## Felis catus CNN1 Calponin

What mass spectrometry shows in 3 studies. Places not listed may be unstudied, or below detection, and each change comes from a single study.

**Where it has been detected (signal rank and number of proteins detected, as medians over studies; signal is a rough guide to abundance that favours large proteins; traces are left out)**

- skeletal muscle — no. 130 of 2100 (1 study)
- connective tissue — no. 650 of 1800 (1 study)
- renal medulla — no. 840 of 2400 (1 study)
- brain — no. 680 of 1300 (1 study)
- renal cortex — no. 1500 of 2600 (1 study)